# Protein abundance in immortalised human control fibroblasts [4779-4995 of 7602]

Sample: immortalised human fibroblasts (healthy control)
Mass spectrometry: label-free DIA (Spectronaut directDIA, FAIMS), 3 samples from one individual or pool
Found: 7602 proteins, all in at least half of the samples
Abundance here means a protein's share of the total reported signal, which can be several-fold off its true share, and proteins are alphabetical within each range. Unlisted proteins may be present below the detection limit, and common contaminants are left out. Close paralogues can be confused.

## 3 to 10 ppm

| gene | description |
| --- | --- |
| AAR2 | Protein AAR2 homolog |
| ADCY3 | Adenylate cyclase type 3 |
| AFG2B | ATPase family gene 2 protein homolog B |
| ANAPC16 | Anaphase-promoting complex subunit 16 |
| ANKRD46 | Ankyrin repeat domain-containing protein 46 |
| APH1A | Gamma-secretase subunit APH-1A |
| APTX | Aprataxin |
| ARFIP2 | Arfaptin-2 |
| ARHGEF18 | Rho guanine nucleotide exchange factor 18 |
| ARHGEF6 | Rho guanine nucleotide exchange factor 6 |
| ASPSCR1 | Tether containing UBX domain for GLUT4 |
| ATG16L1 | Autophagy-related protein 16-1 |
| BAX | Apoptosis regulator BAX |
| BCAR1 | Breast cancer anti-estrogen resistance protein 1 |
| BLOC1S1 | Biogenesis of lysosome-related organelles complex 1 subunit 1 |
| BLOC1S2 | Biogenesis of lysosome-related organelles complex 1 subunit 2 |
| BORCS6 | BLOC-1-related complex subunit 6 |
| C19orf25 | UPF0449 protein C19orf25 |
| CACTIN | Splicing factor Cactin |
| CALHM5 | Calcium homeostasis modulator protein 5 |
| CCDC51 | Mitochondrial potassium channel |
| CCDC88A | Girdin |
| CCDC97 | Coiled-coil domain-containing protein 97 |
| CCNL1 | Cyclin-L1 |
| CCNT1 | Cyclin-T1 |
| CD2BP2 | CD2 antigen cytoplasmic tail-binding protein 2 |
| CDK5 | Cyclin-dependent kinase 5 |
| CDK5RAP2 | CDK5 regulatory subunit-associated protein 2 |
| CDK7 | Cyclin-dependent kinase 7 |
| CDKN2AIPNL | CDKN2AIP N-terminal-like protein |
| CENPN | Centromere protein N |
| CENPX | Centromere protein X |
| CETN2 | Centrin-2 |
| CHEK1 | Serine/threonine-protein kinase Chk1 |
| CHMP7 | Charged multivesicular body protein 7 |
| CISD3 | CDGSH iron-sulfur domain-containing protein 3, mitochondrial |
| CLSTN1 | Calsyntenin-1 |
| CNST | Consortin |
| COG6 | Conserved oligomeric Golgi complex subunit 6 |
| COMMD2 | COMM domain-containing protein 2 |
| COMMD9 | COMM domain-containing protein 9 |
| CORO1A | Coronin-1A |
| CORO7 | Coronin-7 |
| COX16 | Cytochrome c oxidase assembly protein COX16 homolog, mitochondrial |
| COX6A1 | Cytochrome c oxidase subunit 6A1, mitochondrial |
| CRYZL1 | Quinone oxidoreductase-like protein 1 |
| CSNK1G1 | Casein kinase I isoform gamma-1 |
| CYP27A1 | Sterol 26-hydroxylase, mitochondrial |
| DCAF7 | DDB1- and CUL4-associated factor 7 |
| DDI2 | Protein DDI1 homolog 2 |
| DMAC2 | Distal membrane-arm assembly complex protein 2 |
| DPH5 | Diphthine methyl ester synthase |
| DPY19L1 | Protein C-mannosyl-transferase DPY19L1 |
| DYM | Dymeclin |
| DYRK1A | Dual specificity tyrosine-phosphorylation-regulated kinase 1A |
| EFNB2 | Ephrin-B2 |
| ENPP2 | Autotaxin |
| ERMP1 | Endoplasmic reticulum metallopeptidase 1 |
| FABP3 | Fatty acid-binding protein, heart |
| FAM120B | Constitutive coactivator of peroxisome proliferator-activated receptor gamma |
| FNTB | Protein farnesyltransferase subunit beta |
| GDAP1 | Ganglioside-induced differentiation-associated protein 1 |
| GHDC | GH3 domain-containing protein |
| GPT2 | Alanine aminotransferase 2 |
| GSK3A | Glycogen synthase kinase-3 alpha |
| GTF2E1 | General transcription factor IIE subunit 1 |
| GTF2E2 | Transcription initiation factor IIE subunit beta |
| HDAC6 | Protein deacetylase HDAC6 |
| HIRA | Protein HIRA |
| HLCS | Biotin--protein ligase |
| HMGCR | 3-hydroxy-3-methylglutaryl-coenzyme A reductase |
| HMMR | Hyaluronan mediated motility receptor |
| HS1BP3 | HCLS1-binding protein 3 |
| IFIH1 | Interferon-induced helicase C domain-containing protein 1 |
| ISYNA1 | Inositol-3-phosphate synthase 1 |
| IVNS1ABP | Influenza virus NS1A-binding protein |
| JAK3 | Tyrosine-protein kinase JAK3 |
| JMJD8 | JmjC domain-containing protein 8 |
| KAT2A | Histone acetyltransferase KAT2A |
| KAT5 | Histone acetyltransferase KAT5 |
| KAT6A | Histone acetyltransferase KAT6A |
| KCNMA1 | Calcium-activated potassium channel subunit alpha-1 |
| KCTD9 | BTB/POZ domain-containing protein KCTD9 |
| KDM3B | Lysine-specific demethylase 3B |
| KIAA0319L | Dyslexia-associated protein KIAA0319-like protein |
| KLHL9 | Kelch-like protein 9 |
| LACTB2 | Endoribonuclease LACTB2 |
| MBD4 | Methyl-CpG-binding domain protein 4 |
| MBIP | MAP3K12-binding inhibitory protein 1 |
| MCRS1 | Microspherule protein 1 |
| MED25 | Mediator of RNA polymerase II transcription subunit 25 |
| MED28 | Mediator of RNA polymerase II transcription subunit 28 |
| METTL16 | RNA N(6)-adenosine-methyltransferase METTL16 |
| MFSD5 | Molybdate-anion transporter |
| MIER1 | Mesoderm induction early response protein 1 |
| MKLN1 | Muskelin |
| MLH1 | DNA mismatch repair protein Mlh1 |
| MMP2 | 72 kDa type IV collagenase |
| MMS22L | Protein MMS22-like |
| MOB2 | MOB kinase activator 2 |
| MPI | Mannose-6-phosphate isomerase |
| MPV17 | Mitochondrial inner membrane protein Mpv17 |
| MRAS | Ras-related protein M-Ras |
| MRGBP | MRG/MORF4L-binding protein |
| MTFMT | Methionyl-tRNA formyltransferase, mitochondrial |
| MTFR2 | Mitochondrial fission regulator 2 |
| MTIF3 | Translation initiation factor IF-3, mitochondrial |
| MTMR1 | Phosphatidylinositol-3-phosphate phosphatase MTMR1 |
| MTMR10 | Myotubularin-related protein 10 |
| MTMR6 | Phosphatidylinositol-3,5-bisphosphate 3-phosphatase MTMR6 |
| NAA35 | N-alpha-acetyltransferase 35, NatC auxiliary subunit |
| NAB2 | NGFI-A-binding protein 2 |
| NCDN | Neurochondrin |
| NEGR1 | Neuronal growth regulator 1 |
| NELFA | Negative elongation factor A |
| NFAT5 | Nuclear factor of activated T-cells 5 |
| NISCH | Nischarin |
| NR2C2AP | Nuclear receptor 2C2-associated protein |
| NRK | Nik-related protein kinase |
| NUDT16 | U8 snoRNA-decapping enzyme |
| NUSAP1 | Nucleolar and spindle-associated protein 1 |
| ORC6 | Origin recognition complex subunit 6 |
| PAAF1 | Proteasomal ATPase-associated factor 1 |
| PANK4 | 4'-phosphopantetheine phosphatase |
| PARP2 | Poly [ADP-ribose] polymerase 2 |
| PCF11 | Pre-mRNA cleavage complex 2 protein Pcf11 |
| PCNX3 | Pecanex-like protein 3 |
| PDSS2 | All trans-polyprenyl-diphosphate synthase PDSS2 |
| PEX16 | Peroxisomal membrane protein PEX16 |
| PISD | Phosphatidylserine decarboxylase proenzyme, mitochondrial |
| PLPP1 | Phospholipid phosphatase 1 |
| POLR3E | DNA-directed RNA polymerase III subunit RPC5 |
| POMGNT1 | Protein O-linked-mannose beta-1,2-N-acetylglucosaminyltransferase 1 |
| PPP1R13L | RelA-associated inhibitor |
| PRKAB1 | 5'-AMP-activated protein kinase subunit beta-1 |
| PRR11 | Proline-rich protein 11 |
| PRTFDC1 | Phosphoribosyltransferase domain-containing protein 1 |
| PSD3 | PH and SEC7 domain-containing protein 3 |
| PSG5 | Pregnancy-specific beta-1-glycoprotein 5 |
| PXK | PX domain-containing protein kinase-like protein |
| Q6ZSR9 | Uncharacterized protein FLJ45252 |
| RAB31 | Ras-related protein Rab-31 |
| RAB4B | Ras-related protein Rab-4B |
| RASA2 | Ras GTPase-activating protein 2 |
| RBM24 | RNA-binding protein 24 |
| RIC1 | Guanine nucleotide exchange factor subunit RIC1 |
| RNF7 | RING-box protein 2 |
| RNGTT | mRNA-capping enzyme |
| RTL8B | Retrotransposon Gag-like protein 8B |
| SAMD4A | Protein Smaug homolog 1 |
| SCAMP4 | Secretory carrier-associated membrane protein 4 |
| SCARF2 | Scavenger receptor class F member 2 |
| SDHAF2 | Succinate dehydrogenase assembly factor 2, mitochondrial |
| SELENOH | Selenoprotein H |
| SELENOO | Protein adenylyltransferase SelO, mitochondrial |
| SEMA4C | Semaphorin-4C |
| SGCD | Delta-sarcoglycan |
| SHC1 | SHC-transforming protein 1 |
| SKA3 | Spindle and kinetochore-associated protein 3 |
| SMG8 | Nonsense-mediated mRNA decay factor SMG8 |
| SMG9 | Nonsense-mediated mRNA decay factor SMG9 |
| SP1 | Transcription factor Sp1 |
| SPAG5 | Sperm-associated antigen 5 |
| SPR | Sepiapterin reductase |
| STAMBPL1 | AMSH-like protease |
| STARD3 | StAR-related lipid transfer protein 3 |
| STAU2 | Double-stranded RNA-binding protein Staufen homolog 2 |
| STRBP | Spermatid perinuclear RNA-binding protein |
| STX2 | Syntaxin-2 |
| SUV39H1 | Histone-lysine N-methyltransferase SUV39H1 |
| SZRD1 | SUZ RNA-binding domain-containing |
| TAF1 | Transcription initiation factor TFIID subunit 1 |
| TAF5L | TAF5-like RNA polymerase II p300/CBP-associated factor-associated factor 65 kDa subunit 5L |
| TANC1 | Protein TANC1 |
| TARBP2 | RISC-loading complex subunit TARBP2 |
| TBC1D2B | TBC1 domain family member 2B |
| TBC1D9B | TBC1 domain family member 9B |
| TBL1XR1 | F-box-like/WD repeat-containing protein TBL1XR1 |
| THUMPD3 | tRNA (guanine(6)-N(2))-methyltransferase THUMP3 |
| TIMM17A | Mitochondrial import inner membrane translocase subunit Tim17-A |
| TMEM104 | Transmembrane protein 104 |
| TMEM63A | Mechanosensitive cation channel TMEM63A |
| TRIM3 | Tripartite motif-containing protein 3 |
| TRIM44 | Tripartite motif-containing protein 44 |
| TRIM59 | Tripartite motif-containing protein 59 |
| TRMT1 | tRNA (guanine(26)-N(2))-dimethyltransferase |
| TRMT11 | tRNA (guanine(10)-N(2))-methyltransferase TRMT11 |
| TRMT2A | tRNA (uracil-5-)-methyltransferase homolog A |
| TRMT61A | tRNA (adenine(58)-N(1))-methyltransferase catalytic subunit TRMT61A |
| TRUB1 | Pseudouridylate synthase TRUB1 |
| TSEN34 | tRNA-splicing endonuclease subunit Sen34 |
| TSPAN9 | Tetraspanin-9 |
| TSR3 | 18S rRNA aminocarboxypropyltransferase |
| TVP23B | Golgi apparatus membrane protein TVP23 homolog B |
| UBE2Q1 | Ubiquitin-conjugating enzyme E2 Q1 |
| UBL7 | Ubiquitin-like protein 7 |
| UBN1 | Ubinuclein-1 |
| UNC119B | Protein unc-119 homolog B |
| USP3 | Ubiquitin carboxyl-terminal hydrolase 3 |
| UXS1 | UDP-glucuronic acid decarboxylase 1 |
| VANGL1 | Vang-like protein 1 |
| VIPAS39 | Spermatogenesis-defective protein 39 homolog |
| VPS13C | Intermembrane lipid transfer protein VPS13C |
| VPS26C | Vacuolar protein sorting-associated protein 26C |
| VPS39 | Vam6/Vps39-like protein |
| VPS51 | Vacuolar protein sorting-associated protein 51 homolog |
| WIPI2 | WD repeat domain phosphoinositide-interacting protein 2 |
| YTHDC1 | YTH domain-containing protein 1 |
| YTHDF2 | YTH domain-containing family protein 2 |
| ZBTB11 | Zinc finger and BTB domain-containing protein 11 |
| ZBTB21 | Zinc finger and BTB domain-containing protein 21 |
| ZDHHC20 | Palmitoyltransferase ZDHHC20 |
| ZFC3H1 | Zinc finger C3H1 domain-containing protein |
| ZFP91 | E3 ubiquitin-protein ligase ZFP91 |
| ZNF22 | Zinc finger protein 22 |
| ZNF346 | Zinc finger protein 346 |
| ZNHIT6 | Box C/D snoRNA protein 1 |